== dcuR (Transcriptional regulatory protein DcuR) in Escherichia coli ==

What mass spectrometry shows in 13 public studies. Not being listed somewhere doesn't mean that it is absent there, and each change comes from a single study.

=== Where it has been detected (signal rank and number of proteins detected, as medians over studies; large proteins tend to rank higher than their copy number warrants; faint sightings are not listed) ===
  biofilm: rank 1400 of 2500 (1 study)
  cultured cells: rank 1300 of 2300 (9 studies, middle half 970 to 1600)
  cultured cells (Escherichia coli with Escherichia virus T7): rank 1800 of 2700 (1 study)

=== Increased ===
  mnmA deletion vs wild type, in Escherichia coli BW25113 cells grown anaerobically in LB with nitrate: 1.5-fold (n=3)

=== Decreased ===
  editing-deficient IleRS vs wild-type IleRS, both with clpB deletion and norvaline added, in Escherichia coli K-12 cells: quantified only in wt Nva (n=4)
  valine added vs no addition, editing-deficient IleRS, in Escherichia coli K-12 cells: 2.6-fold (n=4)
  norvaline added vs no addition, editing-deficient IleRS, in Escherichia coli K-12 cells: quantified only in ed blank (n=4)
  corramycin (0.125x MIC) vs DMSO, in Escherichia coli ATCC 25922 cells grown in LB to early stationary phase: 2.7-fold (n=4)

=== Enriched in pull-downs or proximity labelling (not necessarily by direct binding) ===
  RpoB-SPA pull-down vs untagged K12 mock pull-down, in anti-FLAG pull-downs from Escherichia coli K12 lysate with TEV elution: quantified only in RpoB bait (n=3, technical repeats)